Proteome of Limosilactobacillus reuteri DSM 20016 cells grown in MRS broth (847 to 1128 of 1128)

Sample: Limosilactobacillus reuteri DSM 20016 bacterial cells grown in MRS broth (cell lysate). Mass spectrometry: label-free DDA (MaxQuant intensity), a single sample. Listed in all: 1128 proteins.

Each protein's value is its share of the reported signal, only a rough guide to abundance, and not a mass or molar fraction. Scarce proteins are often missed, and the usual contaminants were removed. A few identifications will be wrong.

847. Lreu_1528 (Transcriptional regulator, LysR family)	16 ppm
848. Lreu_0746 (SAM-dependent methyltransferase)	16 ppm
849. Lreu_0156 (Isochorismatase hydrolase)	16 ppm
850. Lreu_1563 (Efflux RND transporter permease subunit)	16 ppm
851. dapH (2,3,4,5-tetrahydropyridine-2,6-dicarboxylate N-acetyltransferase)	16 ppm
852. Lreu_1526 (Uracil-DNA glycosylase superfamily)	15 ppm
853. folE (GTP cyclohydrolase 1)	15 ppm
854. Lreu_1632 (Membrane protein-like protein)	15 ppm
855. Lreu_1562 (Glycosyl transferase, family 2)	15 ppm
856. Lreu_1564 (Phosphate-specific transport system accessory protein PhoU)	15 ppm
857. Lreu_1679 (Translation elongation factor 2 (EF-2/EF-G))	15 ppm
858. Lreu_0629 (Uncharacterized protein)	15 ppm
859. Lreu_0638 (Probable peptidoglycan glycosyltransferase FtsW)	15 ppm
860. Lreu_0937 (Alpha/beta hydrolase)	15 ppm
861. Lreu_1898 (2,5-didehydrogluconate reductase)	15 ppm
862. Lreu_1634 (Phage shock protein C, PspC)	15 ppm
863. Lreu_1912 (cysteine-S-conjugate beta-lyase)	15 ppm
864. Lreu_0051 (Transcriptional regulator, LacI family)	15 ppm
865. nrdR (Transcriptional repressor NrdR)	15 ppm
866. Lreu_0517 (Amino acid ABC transporter substrate-binding protein, PAAT family)	15 ppm
867. Lreu_1731 (Protein tyrosine phosphatase)	14 ppm
868. dacA (Diadenylate cyclase)	14 ppm
869. Lreu_0400 (GCN5-related N-acetyltransferase)	14 ppm
870. Lreu_1651 (Amino acid/polyamine/organocation transporter, APC superfamily)	14 ppm
871. Lreu_1778 (SGNH hydrolase-type esterase domain-containing protein)	14 ppm
872. Lreu_0481 (L-ribulose-5-phosphate 4-epimerase)	14 ppm
873. Lreu_1119 (Uncharacterized protein)	14 ppm
874. Lreu_0025 (Phosphatidylglycerophosphatase A)	14 ppm
875. Lreu_1189 (Pyridoxal phosphate homeostasis protein)	14 ppm
876. Lreu_0055 (Beta-phosphoglucomutase)	14 ppm
877. whiA (Probable cell division protein WhiA)	14 ppm
878. rpmF (Large ribosomal subunit protein bL32)	14 ppm
879. coaBC (Coenzyme A biosynthesis bifunctional protein CoaBC)	13 ppm
880. Lreu_1389 (UDP-N-acetylglucosamine 2-epimerase (non-hydrolyzing))	13 ppm
881. Lreu_1534 (Peptidyl-prolyl cis-trans isomerase)	13 ppm
882. Lreu_1826 (Mg2+ and Co2+ transporter-like protein)	13 ppm
883. Lreu_1844 (ErfK/YbiS/YcfS/YnhG family protein)	13 ppm
884. ruvB (Holliday junction branch migration complex subunit RuvB)	13 ppm
885. Lreu_0543 (Phosphoesterase)	13 ppm
886. Lreu_0115 (Transcriptional regulator, DeoR family)	13 ppm
887. Lreu_0034 (Aldehyde dehydrogenase)	13 ppm
888. rimM (Ribosome maturation factor RimM)	13 ppm
889. Lreu_1238 (HAD superfamily (Subfamily IIIA) phosphatase, TIGR01668)	13 ppm
890. Lreu_1314 (Peptidoglycan-binding LysM)	13 ppm
891. Lreu_1301 (D-serine/D-alanine/glycine:proton symporter, AAT family)	13 ppm
892. Lreu_1866 (Amino acid/polyamine/organocation transporter, APC superfamily)	13 ppm
893. Lreu_1601 (Uncharacterized protein)	13 ppm
894. Lreu_0492 (Fructose permease)	13 ppm
895. Lreu_0859 (N-acetylmuramoyl-L-alanine amidase, family 2)	12 ppm
896. Lreu_1507 (Cation diffusion facilitator family transporter)	12 ppm
897. gatD (Lipid II isoglutaminyl synthase (glutamine-hydrolyzing) subunit GatD)	12 ppm
898. mecA (Adapter protein MecA)	12 ppm
899. Lreu_0878 (Riboflavin biosynthesis protein RibD)	12 ppm
900. Lreu_1770 (Transcriptional regulator, AsnC family)	12 ppm
901. Lreu_0961 (DNA/RNA non-specific endonuclease)	12 ppm
902. Lreu_1699 (Adenosylcobinamide kinase)	12 ppm
903. Lreu_1006 (Uncharacterized protein)	12 ppm
904. folQ3 (Dihydroneopterin triphosphate diphosphatase)	12 ppm
905. Lreu_1252 (Thioredoxin domain)	12 ppm
906. Lreu_0960 (Amino acid/polyamine/organocation transporter, APC superfamily)	12 ppm
907. Lreu_1166 (Thiamine diphosphokinase)	12 ppm
908. Lreu_0251 (Teichoic acid D-alanyltransferase)	12 ppm
909. ribH (6,7-dimethyl-8-ribityllumazine synthase)	11 ppm
910. hemA (Glutamyl-tRNA reductase)	11 ppm
911. Lreu_0997 (Patatin)	11 ppm
912. Lreu_0715 (Malate/L-lactate dehydrogenase)	11 ppm
913. Lreu_1138 (Putative exodeoxyribonuclease 8 PDDEXK-like domain-containing protein)	11 ppm
914. Lreu_1242 (Replicative DNA helicase loader DnaI)	11 ppm
915. Lreu_0679 (Uncharacterized protein)	11 ppm
916. Lreu_0018 (Multidrug resistance ABC transporter ATP-binding and permease protein)	11 ppm
917. Lreu_0494 (Thiamine pyrophosphate protein TPP binding domain protein)	11 ppm
918. Lreu_0581 (DNA translocase FtsK)	11 ppm
919. argR (Arginine repressor)	11 ppm
920. Lreu_0829 (Phosphoadenosine phosphosulfate reductase)	11 ppm
921. Lreu_0546 (MscS Mechanosensitive ion channel)	11 ppm
922. Lreu_1680 (Transcriptional regulator)	11 ppm
923. Lreu_1322 (Glycosyl transferase, group 1)	11 ppm
924. Lreu_1758 (DUF1836 domain-containing protein)	10 ppm
925. Lreu_1078 (Metallophosphoesterase)	10 ppm
926. Lreu_1857 (Putative hemin import ATP-binding protein HrtA)	10 ppm
927. hrcA (Heat-inducible transcription repressor HrcA)	10 ppm
928. proC (Pyrroline-5-carboxylate reductase)	10 ppm
929. Lreu_1911 (DUF3737 family protein)	10 ppm
930. Lreu_0035 (Efflux transporter, RND family, MFP subunit)	10 ppm
931. Lreu_1514 (Amino acid ABC transporter membrane protein 2, PAAT family)	10 ppm
932. Lreu_0627 (Diacylglycerol kinase, catalytic region)	10 ppm
933. menG (Demethylmenaquinone methyltransferase)	10 ppm
934. Lreu_1223 (60 kDa inner membrane insertion protein)	9.9 ppm
935. Lreu_0063 (Peptidase C26)	9.8 ppm
936. Lreu_0342 (Ribosomal-protein-alanine acetyltransferase)	9.8 ppm
937. Lreu_0883 (Membrane protein-like protein)	9.8 ppm
938. Lreu_0174 (Type III restriction protein, res subunit)	9.7 ppm
939. Lreu_0185 (Binding-protein-dependent transport systems inner membrane component)	9.7 ppm
940. Lreu_1453 (Cobalt transport protein)	9.6 ppm
941. recX (Regulatory protein RecX)	9.6 ppm
942. Lreu_1362 (Glycosyl transferase, family 2)	9.6 ppm
943. Lreu_0903 (histidine kinase)	9.6 ppm
944. Lreu_1261 (ABC transporter EcsB)	9.5 ppm
945. truB (tRNA pseudouridine synthase B)	9.5 ppm
946. Lreu_0561 (Phosphoesterase or phosphohydrolase-like protein)	9.4 ppm
947. Lreu_1786 (Aldo/keto reductase)	9.4 ppm
948. Lreu_0032 (VOC domain-containing protein)	9.3 ppm
949. Lreu_0053 (Major facilitator superfamily MFS_1)	9.2 ppm
950. Lreu_1300 (Ferric uptake regulator, Fur family)	9.2 ppm
951. Lreu_0491 (Glyoxalase/bleomycin resistance protein/dioxygenase)	9.1 ppm
952. Lreu_0319 (Membrane protein-like protein)	9 ppm
953. Lreu_1287 (Uncharacterized protein)	9 ppm
954. Lreu_1277 (tetrahydrofolate synthase)	9 ppm
955. Lreu_1120 (Phage terminase, small subunit, putative, P27 family)	9 ppm
956. Lreu_0929 (Pseudouridine synthase)	8.7 ppm
957. Lreu_1757 (Transcriptional regulator, MarR family)	8.6 ppm
958. Lreu_0047 (GCN5-related N-acetyltransferase)	8.6 ppm
959. Lreu_0021 (YycH family protein)	8.5 ppm
960. recR (Recombination protein RecR)	8.5 ppm
961. tadA (tRNA-specific adenosine deaminase)	8.5 ppm
962. Lreu_1162 (ATP-dependent DNA helicase RecG)	8.5 ppm
963. Lreu_0622 (Glycerate kinase)	8.4 ppm
964. Lreu_0691 (Phosphatidate cytidylyltransferase)	8.4 ppm
965. coaE (Dephospho-CoA kinase)	8.4 ppm
966. Lreu_0950 (2-octaprenylphenol hydroxylase)	8.3 ppm
967. Lreu_0193 (Lipoprotein)	8.2 ppm
968. Lreu_0844 (Uncharacterized protein)	8.2 ppm
969. Lreu_1893 (Glutamine amidotransferase class-I)	8.1 ppm
970. mrnC (Mini-ribonuclease 3)	8.1 ppm
971. Lreu_0719 (Ribosomal RNA small subunit methyltransferase E)	8 ppm
972. Lreu_0447 (Arginine:ornithine antiporter, APA family)	7.9 ppm
973. Lreu_1076 (Uncharacterized protein)	7.9 ppm
974. Lreu_0458 (YibE/F family protein)	7.9 ppm
975. Lreu_1643 (Extracellular solute-binding protein, family 1)	7.9 ppm
976. Lreu_0857 (Uncharacterized protein)	7.9 ppm
977. Lreu_1437 (HEPN domain-containing protein)	7.9 ppm
978. Lreu_1819 (ABC transporter related)	7.9 ppm
979. Lreu_0621 (Citrate transporter)	7.8 ppm
980. Lreu_1222 (acylphosphatase)	7.8 ppm
981. Lreu_0443 (Lipoprotein)	7.6 ppm
982. Lreu_0075 (Peptidase C26)	7.6 ppm
983. Lreu_0332 (DNA polymerase III, delta prime subunit)	7.5 ppm
984. Lreu_1220 (Metal dependent phosphohydrolase)	7.5 ppm
985. Lreu_1084 (Polyprenyl synthetase)	7.5 ppm
986. Lreu_0901 (Fmu (Sun) domain protein)	7.4 ppm
987. Lreu_0978 (Alpha/beta hydrolase fold-3 domain protein)	7.4 ppm
988. Lreu_0827 (Transcriptional regulator)	7.4 ppm
989. Lreu_0614 (N-acetyldiaminopimelate deacetylase)	7.3 ppm
990. Lreu_0824 (Uncharacterized protein)	7.3 ppm
991. Lreu_0842 (DUF3168 domain-containing protein)	7.3 ppm
992. grpE (Protein GrpE)	7.1 ppm
993. Lreu_0727 (Amino acid ABC transporter membrane protein, PAAT family / amino acid ABC transporter substrate-binding protein, PAAT family)	7.1 ppm
994. Lreu_0022 (Regulatory protein YycH-like domain-containing protein)	7.1 ppm
995. Lreu_0848 (Peptidase M23B)	7.1 ppm
996. Lreu_1606 (Major facilitator superfamily MFS_1)	7.1 ppm
997. Lreu_1354 (AI-2E family transporter)	7.1 ppm
998. glsA (Glutaminase)	7.1 ppm
999. Lreu_0429 (EfeO-type cupredoxin-like domain-containing protein)	7 ppm
1000. Lreu_1907 (Transcriptional regulator)	6.9 ppm
1001. Lreu_1150 (Amino acid/polyamine/organocation transporter, APC superfamily)	6.8 ppm
1002. Lreu_0562 (DUF1027 domain-containing protein)	6.8 ppm
1003. Lreu_1319 (GCN5-related N-acetyltransferase)	6.7 ppm
1004. Lreu_1106 (Siphovirus-type tail component RIFT-related domain-containing protein)	6.7 ppm
1005. Lreu_0099 (Amino acid ABC transporter ATP-binding protein, PAAT family)	6.6 ppm
1006. Lreu_1536 (Plasmid pRiA4b ORF-3 family protein)	6.5 ppm
1007. Lreu_0544 (CBS domain containing protein)	6.5 ppm
1008. Lreu_0675 (Ribonuclease H)	6.4 ppm
1009. Lreu_0508 (ABC transporter, CydDC cysteine exporter (CydDC-E) family, permease/ATP-binding protein CydC)	6.4 ppm
1010. Lreu_0120 (Branched-chain amino acid transport)	6.3 ppm
1011. Lreu_1755 (AI-2E family transporter)	6.3 ppm
1012. Lreu_0489 (DUF1694 domain-containing protein)	6.3 ppm
1013. Lreu_1227 (Signal transduction histidine-protein kinase ArlS)	6.2 ppm
1014. Lreu_1212 (Membrane protein-like protein)	6.2 ppm
1015. Lreu_0385 (Serine/threonine exchange transporter, LAT family)	6.2 ppm
1016. Lreu_1665 (Sodium/proton antiporter, CPA1 family)	6.2 ppm
1017. Lreu_0530 (Protein translocase subunit yajC)	6.1 ppm
1018. Lreu_1053 (DUF2971 domain-containing protein)	6.1 ppm
1019. Lreu_1923 (Antibiotic biosynthesis monooxygenase)	6 ppm
1020. Lreu_0935 (Metal dependent phosphohydrolase)	6 ppm
1021. Lreu_0216 (Periplasmic solute binding protein)	5.9 ppm
1022. Lreu_0070 (Pesticidal crystal protein Cry22Aa Ig-like domain-containing protein)	5.8 ppm
1023. Lreu_1521 (Pseudouridine synthase)	5.8 ppm
1024. Lreu_1718 (Precorrin-6Y C5,15-methyltransferase (Decarboxylating))	5.6 ppm
1025. Lreu_1383 (Arginine:ornithine antiporter, APA family)	5.6 ppm
1026. Lreu_1073 (L-serine dehydratase)	5.6 ppm
1027. Lreu_0239 (Phosphoglycerate mutase)	5.6 ppm
1028. acpS (Holo-[acyl-carrier-protein] synthase)	5.6 ppm
1029. Lreu_1589 (Alcohol dehydrogenase, zinc-binding domain protein)	5.6 ppm
1030. Lreu_1394 (Malate dehydrogenase (NAD))	5.5 ppm
1031. smpB (SsrA-binding protein)	5.5 ppm
1032. cbiA (Cobyrinate a,c-diamide synthase)	5.4 ppm
1033. divIB (Cell division protein DivIB)	5.4 ppm
1034. htpX (Protease HtpX homolog)	5.4 ppm
1035. Lreu_0906 (LrgB family protein)	5.4 ppm
1036. Lreu_1022 (DUF3642 domain-containing protein)	5.3 ppm
1037. proB (Glutamate 5-kinase)	5.2 ppm
1038. Lreu_0259 (Hydratase/decarboxylase)	5.2 ppm
1039. Lreu_1012 (Uncharacterized protein)	5.2 ppm
1040. Lreu_1098 (Uncharacterized protein)	5.1 ppm
1041. Lreu_1087 (Transcriptional regulator, LacI family)	4.9 ppm
1042. Lreu_1289 (Mannosyl-glycoprotein endo-beta-N-acetylglucosamidase)	4.9 ppm
1043. Lreu_1293 (Polysaccharide biosynthesis protein)	4.9 ppm
1044. msrA (Peptide methionine sulfoxide reductase MsrA)	4.8 ppm
1045. Lreu_0665 (Phage/plasmid primase, P4 family)	4.7 ppm
1046. Lreu_1715 (Cobalamin (Vitamin B12) biosynthesis CbiG protein)	4.6 ppm
1047. Lreu_0646 (DNA polymerase III subunit delta)	4.6 ppm
1048. Lreu_1517 (DUF3368 domain-containing protein)	4.6 ppm
1049. Lreu_1105 (NLP/P60 protein)	4.5 ppm
1050. pyrB (Aspartate carbamoyltransferase catalytic subunit)	4.5 ppm
1051. Lreu_0773 (Lipolytic protein, G-D-S-L family)	4.5 ppm
1052. Lreu_0861 (Gluconate kinase, FGGY family)	4.5 ppm
1053. Lreu_0794 (Transcriptional regulator, LacI family)	4.4 ppm
1054. Lreu_1795 (Appr-1-p processing domain protein)	4.4 ppm
1055. Lreu_0574 (Pseudouridine synthase)	4.3 ppm
1056. Lreu_1109 (Phage major tail protein)	4.3 ppm
1057. Lreu_0596 (RNA-binding S4 domain protein)	4.3 ppm
1058. Lreu_1843 (L,D-transpeptidase)	4.2 ppm
1059. Lreu_0493 (UPF0246 protein Lreu_0493)	4.2 ppm
1060. Lreu_0264 (Septum formation initiator)	4.2 ppm
1061. uvrC (UvrABC system protein C)	4.1 ppm
1062. Lreu_0391 (Chloride channel, core)	4.1 ppm
1063. Lreu_1763 (3-demethylubiquinone-9 3-methyltransferase)	4 ppm
1064. Lreu_0348 (Aminotransferase)	4 ppm
1065. Lreu_0198 (Amino acid/polyamine/organocation transporter, APC superfamily)	3.9 ppm
1066. Lreu_0681 (O-methyltransferase-like protein)	3.9 ppm
1067. dapB (4-hydroxy-tetrahydrodipicolinate reductase)	3.9 ppm
1068. Lreu_1710 (Cobalt-factor II C20-methyltransferase)	3.9 ppm
1069. rnhB (Ribonuclease HII)	3.8 ppm
1070. Lreu_1508 (VIT family protein)	3.8 ppm
1071. Lreu_1817 (Peptide ABC transporter substrate-binding protein)	3.7 ppm
1072. rsfS (Ribosomal silencing factor RsfS)	3.7 ppm
1073. Lreu_0020 (histidine kinase)	3.7 ppm
1074. Lreu_0199 (Aminotransferase)	3.6 ppm
1075. ybeY (Endoribonuclease YbeY)	3.5 ppm
1076. Lreu_1894 (Fe-S cluster assembly protein HesB)	3.5 ppm
1077. Lreu_0507 (ABC transporter, CydDC cysteine exporter (CydDC-E) family, permease/ATP-binding protein CydD)	3.4 ppm
1078. Lreu_1495 (Transcriptional regulator CtsR)	3.4 ppm
1079. Lreu_0194 (Malate dehydrogenase (NAD))	3.4 ppm
1080. Lreu_1561 (Glycoside hydrolase, family 8)	3.3 ppm
1081. Lreu_1243 (Replicative DNA helicase loader DnaB)	3.3 ppm
1082. Lreu_0957 (Schlafen group 3-like DNA/RNA helicase domain-containing protein)	3.3 ppm
1083. Lreu_1662 (ABC transporter related)	3.3 ppm
1084. Lreu_1585 (Lipoprotein)	3.3 ppm
1085. Lreu_0217 (ABC transporter related)	3.2 ppm
1086. carB (Carbamoyl phosphate synthase large chain)	3.2 ppm
1087. Lreu_0281 (YidE/YbjL duplication)	3 ppm
1088. Lreu_0790 (Stress response regulator gls24 homolog)	3 ppm
1089. Lreu_0572 (RelA/SpoT domain protein)	2.9 ppm
1090. Lreu_0083 (Alpha amylase, catalytic region)	2.8 ppm
1091. Lreu_1541 (Penicillin-binding protein, transpeptidase)	2.8 ppm
1092. rnmV (Ribonuclease M5)	2.8 ppm
1093. Lreu_1858 (Putative hemin transport system permease protein HrtB)	2.7 ppm
1094. mscL (Large-conductance mechanosensitive channel)	2.5 ppm
1095. Lreu_0189 (Chloride channel, core)	2.5 ppm
1096. scpA (Segregation and condensation protein A)	2.5 ppm
1097. Lreu_1490 (Uncharacterized protein)	2.4 ppm
1098. menE (2-succinylbenzoate--CoA ligase)	2.4 ppm
1099. Lreu_0846 (Lytic transglycosylase, catalytic)	2.4 ppm
1100. Lreu_0190 (Probable succinyl-diaminopimelate desuccinylase)	2.3 ppm
1101. Lreu_0154 (NUDIX hydrolase)	2.3 ppm
1102. Lreu_0279 (Uncharacterized protein)	2.2 ppm
1103. Lreu_1807 (Rpn family recombination-promoting nuclease/putative transposase)	2.2 ppm
1104. Lreu_0922 (UPF0398 protein Lreu_0922)	2.2 ppm
1105. Lreu_1509 (VIT family protein)	2.2 ppm
1106. Lreu_1790 (ABC3 transporter permease C-terminal domain-containing protein)	2.1 ppm
1107. Lreu_1455 (ABC transporter related)	2.1 ppm
1108. Lreu_1525 (Major facilitator superfamily MFS_1)	2 ppm
1109. Lreu_0807 (Transcriptional regulator, XRE family)	2 ppm
1110. tilS (tRNA(Ile)-lysidine synthase)	1.9 ppm
1111. Lreu_0061 (Glutamate--cysteine ligase)	1.9 ppm
1112. Lreu_1454 (Energy-coupling factor transporter ATP-binding protein EcfA2)	1.8 ppm
1113. Lreu_1569 (Putative two component transcriptional regulator, winged helix family)	1.7 ppm
1114. Lreu_1353 (Membrane protein 6-pyruvoyl-tetrahydropterin synthase-related domain-containing protein)	1.7 ppm
1115. Lreu_0037 (ABC transporter permease)	1.7 ppm
1116. Lreu_0076 (Amino acid/polyamine/organocation transporter, APC superfamily)	1.7 ppm
1117. Lreu_0796 (Recombinase)	1.6 ppm
1118. Lreu_1681 (Branched-chain amino acid transport system carrier protein)	1.6 ppm
1119. Lreu_0192 (ABC transporter related)	1.6 ppm
1120. Lreu_1805 (DUF7671 domain-containing protein)	1.6 ppm
1121. Lreu_0173 (Phosphoesterase, PA-phosphatase related)	1.4 ppm
1122. Lreu_1504 (Threonine/serine exporter-like N-terminal domain-containing protein)	1.3 ppm
1123. Lreu_1812 (Mannosyl-glycoprotein endo-beta-N-acetylglucosamidase)	1.2 ppm
1124. Lreu_0235 (Acyltransferase)	1.2 ppm
1125. Lreu_0904 (Two component transcriptional regulator, LytTR family)	1.1 ppm
1126. Lreu_1825 (RNA pseudouridylate synthase)	1.1 ppm
1127. Lreu_0290 (Cell division protein)	0.98 ppm
1128. Lreu_0898 (Two component transcriptional regulator, LuxR family)	0.9 ppm